Protein abundance in Nitrososphaera viennensis cells grown with 2 mM inorganic carbon and catalase [1-208 of 1042]

Nitrososphaera viennensis is a soil ammonia-oxidizing archaeon that gains energy by oxidizing ammonia to nitrite and builds biomass by fixing inorganic carbon through the 3-hydroxypropionate/4-hydroxybutyrate cycle. These cultures were grown in closed batches with 2 mM inorganic carbon, the standard carbon supply, and catalase was added to remove hydrogen peroxide produced during growth. Whole cells were harvested, and their proteins were recovered after a combined metabolite and protein extraction.

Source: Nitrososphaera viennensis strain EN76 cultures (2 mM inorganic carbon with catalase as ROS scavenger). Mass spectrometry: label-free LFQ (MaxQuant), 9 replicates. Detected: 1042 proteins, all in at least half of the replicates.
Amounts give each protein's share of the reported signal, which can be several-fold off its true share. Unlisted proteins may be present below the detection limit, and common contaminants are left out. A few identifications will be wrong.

rank	gene	protein	amount (%)
1	ef1a	Elongation factor 1-alpha	7.6
2	sodA	Superoxide dismutase	3.6
3	nirK	Putative copper-containing nitrite reductase	2.1
4	atpB	V-type ATP synthase beta chain	1.8
5	thsA	Archaeal thermosome	1.8
6	NVIE_024760	Uncharacterized protein	1.7
7	ths5	Archaeal thermosome	1.7
8	NVIE_003690	TRAM domain-containing protein	1.6
9	hsp20-4	Heat shock protein Hsp20	1.6
10	NVIE_014250	Uncharacterized protein	1.3
11	NVIE_018880	Zinc-ribbon domain-containing protein	1
12	psmA1	Proteasome endopeptidase complex	0.95
13	atpA	V-type ATP synthase alpha chain	0.87
14	rpl3p	50S ribosomal protein L3p	0.86
15	rps3ae	30S ribosomal protein S3ae	0.84
16	dps3	Ferritin, Dps family protein	0.78
17	NVIE_016740	Uncharacterized protein	0.77
18	rpl30p	50S ribosomal protein L30	0.76
19	amoB	Ammonia monooxygenase subunit B	0.75
20	NVIE_012080	Peptidyl-prolyl cis-trans isomerase	0.74
21	NVIE_013750	Alkyl hydroperoxide reductase	0.74
22	adh4	Putative NAD-dependent alcohol dehydrogenase	0.67
23	rpl4p	50S ribosomal protein L4p	0.67
24	rps4e	30S ribosomal protein S4e	0.64
25	NVIE_014570	Nitrogen regulatory protein P-II	0.62
26	rps4p	30S ribosomal protein S4	0.61
27	NVIE_029540	Putative transcriptional regulator, AsnC family	0.59
28	sufC	Putative FeS assembly ATPase SufC	0.59
29	rps13p	30S ribosomal protein S13	0.58
30	NVIE_010650	Uncharacterized protein	0.58
31	NVIE_029640	Voltage-gated potassium channel beta subunit family protein	0.56
32	rpl7ae	50S ribosomal protein L7Ae	0.55
33	NVIE_1457	Uncharacterized protein	0.53
34	rps7	30S ribosomal protein S7	0.52
35	NVIE_005330	Uncharacterized protein	0.52
36	rps15p	30S ribosomal protein S15	0.51
37	rps19e	30S ribosomal protein S19e	0.51
38	rps2p	30S ribosomal protein S2	0.51
39	NVIE_007970	Putative FAD/NAD(P)-binding oxidoreductase	0.51
40	NVIE_025150	Putative glyoxalase/bleomycin resistance protein/dioxygenase	0.5
41	rps9p	30S ribosomal protein S9	0.49
42	atpC	Archaeal A1A0-type ATP synthase, subunit C	0.48
43	NVIE_003120	CoA-binding protein	0.47
44	ppa	Inorganic pyrophosphatase	0.47
45	NVIE_021780	Uncharacterized protein	0.47
46	rpl6p	50S ribosomal protein L6	0.47
47	rps19p	30S ribosomal protein S19P	0.46
48	rpoK	DNA-directed RNA polymerase subunit K	0.45
49	rps5p	30S ribosomal protein S5p	0.43
50	rps8e	30S ribosomal protein S8e	0.43
51	rpl10p	50S ribosomal protein L10	0.41
52	NVIE_003830	Putative glyoxalase/bleomycin resistance protein/dioxygenase	0.41
53	NVIE_004300	Putative snRNP Sm-like protein	0.4
54	NVIE_002170	Putative peptidyl-prolyl cis-trans isomerase	0.4
55	NVIE_027300	Uncharacterized protein	0.4
56	NVIE_020610	4Fe-4S ferredoxin iron-sulfur binding domain protein	0.4
57	rpl1p	50S ribosomal protein L1	0.4
58	sucD	Succinate--CoA ligase	0.39
59	rpl15p	50S ribosomal protein L15	0.39
60	gdhA	Glutamate dehydrogenase	0.38
61	NVIE_022540	Putative Sm-like ribonucleoprotein, core (Modular protein)	0.38
62	fusA	Elongation factor 2	0.36
63	mdh	Malate dehydrogenase	0.36
64	NVIE_020970	Uncharacterized protein	0.35
65	albA	DNA/RNA-binding protein Alba	0.35
66	NVIE_017150	Putative glyoxalase/bleomycin resistance domain protein	0.34
67	fbp	Bifunctional fructose-1,6-bisphosphatase	0.33
68	hisG	ATP phosphoribosyltransferase	0.33
69	rpl22p	50S ribosomal protein L22	0.33
70	NVIE_027600	Putative polyketide cyclase/dehydrase	0.31
71	eIF-5A	Translation initiation factor 5A	0.31
72	rpl32e	50S ribosomal protein L32e	0.31
73	NVIE_012200	40-residue YVTN family beta-propeller repeat protein	0.31
74	cdc48-6	AAA family ATPase, CDC48 subfamily protein	0.31
75	sdr-1	Glucose/ribitol dehydrogenase family protein	0.31
76	NVIE_011960	Uncharacterized aminotransferase OR putativesoluble hydrogenase, small subunit	0.31
77	NVIE_014550	Nitrogen regulatory protein P-II	0.3
78	thi4	Thiamine thiazole synthase	0.29
79	dnaK	Chaperone protein DnaK	0.29
80	cas7-1	Putative CPISPR-associated protein Cas7	0.29
81	atpE	V-type proton ATPase subunit E	0.29
82	rpoD	DNA-directed RNA polymerase, subunit D	0.29
83	NVIE_026960	Uncharacterized protein	0.29
84	NVIE_011300	Putative 2-alkenal reductase	0.29
85	NVIE_002240	Uncharacterized protein	0.28
86	rpl14p	50S ribosomal protein L14	0.28
87	albA2	DNA/RNA-binding protein Alba	0.28
88	NVIE_025170	Uncharacterized protein	0.28
89	coxB	Putative heme-copper oxidase subunit II	0.28
90	NVIE_023810	Putative 4Fe-4S ferredoxin iron-sulfur binding domain protein	0.28
91	NVIE_013950	Uncharacterized protein	0.27
92	ilvC	Ketol-acid reductoisomerase (NADP(+))	0.27
93	rps3p	30S ribosomal protein S3	0.27
94	sucC	Succinyl-CoA ligase (ADP-forming) beta subunit	0.27
95	ef1b	Elongation factor 1-beta	0.27
96	rps6e	30S ribosomal protein S6e	0.26
97	asd	Aspartate-semialdehyde dehydrogenase	0.26
98	NVIE_024360	Putative transcriptional regulator, AsnC family	0.26
99	NVIE_029960	Putative transcriptional regulator, AsnC family	0.26
100	glyA	Serine hydroxymethyltransferase	0.25
101	rpl5p	50S ribosomal protein L5	0.25
102	rps17e	30S ribosomal protein S17e	0.25
103	NVIE_000430	Putative thiamine biosynthesis protein	0.25
104	NVIE_017520	LemA family protein	0.25
105	ecx2	Exosome complex component Rrp42	0.25
106	dnaG	DNA primase DnaG	0.25
107	adh2	NAD-dependent alcohol dehydrogenase	0.24
108	NVIE_021110	Putative aspartokinase	0.24
109	NVIE_023640	Putative inosine-5-monophosphate dehydrogenase	0.23
110	sufD	Putative FeS cluster assembly protein sufD	0.23
111	NVIE_028570	CARDB domain-containing protein	0.22
112	NVIE_019900	Uncharacterized protein	0.22
113	NVIE_017460	Putative pre-mRNA processing ribonucleoprotein, snoRNA-binding domain	0.22
114	NVIE_017710	Putative NorQ like ATPase	0.21
115	NVIE_028470	RNA-binding protein	0.21
116	argC	Putative	0.21
117	NVIE_029280	Nucleoside diphosphate kinase	0.2
118	NVIE_013300	Uncharacterized protein	0.2
119	NVIE_006480	Arcadin 1 domain-containing protein	0.2
120	NVIE_000340	Sulfurtransferase	0.2
121	NVIE_027550	Putative blue (Type 1) copper domain protein	0.2
122	atpI	V-type ATP synthase subunit I	0.2
123	NVIE_001500	Uncharacterized protein	0.2
124	rps17p	30S ribosomal protein S17	0.2
125	NVIE_011030	Thioredoxin domain-containing protein	0.19
126	NVIE_006880	DUF541 domain-containing protein	0.19
127	ths4	Archaeal thermosome	0.19
128	rpl24p	50S ribosomal protein L24	0.19
129	rps24e	Putative 30S ribosomal protein S24e	0.18
130	NVIE_011440	Uncharacterized protein	0.18
131	rpl2p	50S ribosomal protein L2	0.18
132	cas7-2	Putative CRISPR-associated protein Cas7	0.18
133	NVIE_006610	UPF0147 protein NVIE_006610	0.17
134	NVIE_014340	Uncharacterized protein	0.17
135	psmB1	Proteasome subunit beta	0.17
136	NVIE_008220	Putative Mg-chelatase subunit	0.17
137	NVIE_007960	Uncharacterized protein	0.17
138	rps12p	30S ribosomal protein S12	0.17
139	NVIE_015060	Luciferase-like monooxygenase family protein	0.16
140	accA	Biotin carboxyl carrier protein of putative acetyl-CoA/ propionyl-CoA carboxylase	0.16
141	psmB2	Proteasome subunit beta	0.16
142	NVIE_025270	Oligosaccharyl transferase STT3	0.16
143	NVIE_005130	RNA-binding protein	0.16
144	rps8p	30S ribosomal protein S8	0.16
145	mptE	6-hydroxymethyl-7,8-dihydropterin pyrophosphokinase	0.16
146	NVIE_008100	Putative myo-inositol-1-phosphate synthase	0.16
147	atpD	V-type ATP synthase subunit D	0.16
148	NVIE_018270	Uncharacterized protein	0.16
149	NVIE_028610	Methylmalonyl-CoA epimerase	0.15
150	pcn	DNA polymerase sliding clamp	0.15
151	NVIE_029620	Putative chlorite dismutase	0.15
152	NVIE_000230	Putative ribosome maturation protein SDO1	0.15
153	rpl10e	50S ribosomal protein L10e	0.15
154	NVIE_006070	Putative transcriptional regulator, AsnC family	0.14
155	rps10p	30S ribosomal protein S10	0.14
156	argB	Putative	0.14
157	ilvE1	Branched-chain-amino-acid aminotransferase	0.14
158	NVIE_026250	Deoxyribonuclease/rho motif related TRAM protein	0.14
159	tbp	TATA-box-binding protein	0.13
160	NVIE_011380	Uncharacterized protein	0.13
161	trxA1	Putative thioredoxin	0.13
162	pdxT	Pyridoxal 5-phosphate synthase subunit PdxT	0.13
163	gap	Putative glyceraldehyde-3-phosphate dehydrogenase, phosphorylating	0.13
164	ahcY1	Adenosylhomocysteinase	0.13
165	rpoE	DNA-directed RNA polymerase, subunit E	0.13
166	rpl18e	50S ribosomal protein L18e	0.13
167	NVIE_003330	Putative streptogramin lyase	0.13
168	rpl39e	50S ribosomal protein L39e	0.12
169	amoA	Ammonia monooxygenase subunit A	0.12
170	NVIE_013340	Nitrogen regulatory protein P-II	0.12
171	pyrE	Orotate phosphoribosyltransferase	0.12
172	apt	Adenine phosphoribosyltransferase	0.12
173	NVIE_012510	Putative digeranylgeranylglycerophospholipid reductase	0.12
174	NVIE_022870	Putative signal-transduction protein	0.12
175	NVIE_027780	DUF3108 domain-containing protein	0.12
176	NVIE_009740	Putative nucleic acid binding OB-fold tRNA/helicase-type	0.12
177	atpF	Archaeal A1A0-type ATP synthase, subunit F	0.12
178	NVIE_023720	Luciferase-like monooxygenase family protein	0.11
179	leuD2	3-isopropylmalate dehydratase small subunit	0.11
180	NVIE_008290	Uncharacterized protein	0.11
181	ecx1	Exosome complex component Rrp41	0.11
182	NVIE_0132	Putative signal transduction response regulator, receiver domain	0.11
183	NVIE_028580	ABC efflux transporter, ATP-binding protein	0.11
184	dps2	Putative ferritin, Dps family protein	0.11
185	rpl19e	50S ribosomal protein L19e	0.11
186	rpl15e	50S ribosomal protein L15e	0.11
187	NVIE_016030	Roadblock/LAMTOR2 domain-containing protein	0.11
188	rpoA	DNA-directed RNA polymerase subunit A	0.11
189	NVIE_003530	Thioredoxin-like fold domain-containing protein	0.11
190	NVIE_006130	Uncharacterized protein	0.11
191	NVIE_002490	SpoVT-AbrB domain-containing protein	0.11
192	rpl18p	50S ribosomal protein L18	0.11
193	rpl13p	50S ribosomal protein L13	0.11
194	NVIE_028560	ABC efflux transporter, FtsX-domain permease protein	0.11
195	nusG	Transcription elongation factor Spt5	0.1
196	hsp21	Heat-shock protein Hsp21	0.1
197	pyrB	Aspartate carbamoyltransferase	0.1
198	argG	Argininosuccinate synthase	0.1
199	NVIE_028830	Putative Pyridoxamine 5-phosphate oxidase	0.1
200	NVIE_027580	Putative iron-containing alcohol dehydrogenase	0.1
201	NVIE_020320	Putative nucleic-acid-binding protein	0.099
202	NVIE_004690	Uncharacterized protein	0.099
203	rpl11p	50S ribosomal protein L11	0.099
204	NVIE_000080	DUF2024 domain-containing protein	0.098
205	NVIE_008340	3-hydroxybutyryl-CoA dehydratase	0.098
206	nac	Nascent polypeptide-associated complex protein	0.097
207	NVIE_014350	Uncharacterized protein	0.097
208	NVIE_008740	Putative small nuclear ribonucleoprotein	0.097

Translation elongation factor 1-alpha leads the list, followed by superoxide dismutase and the copper-containing nitrite reductase NirK. Subunits of the V-type ATP synthase, thermosome chaperonins, an Hsp20 and many ribosomal proteins also rank high, as does ammonia monooxygenase subunit B from the ammonia-oxidation machinery.